**Plasmodium falciparum Exportin-7, putative (PF3D7_0910100)**

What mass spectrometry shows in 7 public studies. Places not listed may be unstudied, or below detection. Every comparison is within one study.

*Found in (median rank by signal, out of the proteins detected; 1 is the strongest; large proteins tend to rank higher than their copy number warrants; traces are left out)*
* stage V gametocytes  #270 of 2300 (1 study)
* asexual blood stage (Plasmodium falciparum with Homo sapiens)  #580 of 5900 (1 study)
* cultured cells  #560 of 3800 (2 studies, 380 to 740)
* cultured cells (Plasmodium falciparum with Homo sapiens)  #700 of 2500 (1 study)
* gametocytes  #1100 of 4300 (1 study)

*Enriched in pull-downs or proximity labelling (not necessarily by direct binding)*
* probe pull-downs from saponin-freed Plasmodium falciparum 3D7 blood-stage parasites | probe 1590 pull-down vs DMSO control | quantified only in probe 1590 (n=3)
* probe pull-downs from saponin-freed Plasmodium falciparum 3D7 blood-stage parasites | probe 1591 pull-down vs DMSO control | quantified only in probe 1591 (n=3)
* streptavidin pull-downs from schizont-stage Plasmodium falciparum NF54 parasites cultured in human erythrocytes | PfSAMS-GFP-BirA pull-down vs wild-type NF54 control pull-down | 3x (n=3)